## I79_002967, Putative E3 ubiquitin-protein ligase HECTD3, Cricetulus griseus

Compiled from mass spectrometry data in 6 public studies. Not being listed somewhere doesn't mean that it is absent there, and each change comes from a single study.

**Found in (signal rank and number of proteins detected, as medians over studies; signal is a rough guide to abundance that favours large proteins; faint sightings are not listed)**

- CHO-K1 cells	no. 1000 of 3700 (4 studies, 480 to 2500)
- V79 cells	no. 830 of 2200 (1 study)
- CHO-K1GS cells	no. 2100 of 4700 (1 study)

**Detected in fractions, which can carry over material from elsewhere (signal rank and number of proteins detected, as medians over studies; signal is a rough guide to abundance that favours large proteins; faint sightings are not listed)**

- CHO cells, subcellular fractions pooled	no. 1100 of 4600 (1 study)